Title: cyp46a1.1, Cholesterol 24-hydroxylase in Danio rerio [Q504G3]

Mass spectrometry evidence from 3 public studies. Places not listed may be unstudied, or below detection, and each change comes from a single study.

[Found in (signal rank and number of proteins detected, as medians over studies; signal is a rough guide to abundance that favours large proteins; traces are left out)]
  gut; no. 60 of 480 (1 study)
  gastrointestinal tract; no. 160 of 1700 (1 study)
  liver; no. 160 of 700 (1 study)